## pantetheinase isoform X3 (XP_023506876.1), Equus caballus

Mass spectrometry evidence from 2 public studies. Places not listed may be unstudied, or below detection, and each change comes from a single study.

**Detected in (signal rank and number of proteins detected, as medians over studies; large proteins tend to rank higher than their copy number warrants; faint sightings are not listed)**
* conceptus [#51 of 730 (1 study)]

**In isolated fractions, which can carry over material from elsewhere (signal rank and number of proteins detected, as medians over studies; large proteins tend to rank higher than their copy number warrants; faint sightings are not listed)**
* uterine fluid, extracellular vesicles [#27 of 950 (1 study)]

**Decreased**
* day 12 vs day 10 of gestation [embryos of light-breed mares]: 3.5x (n=5)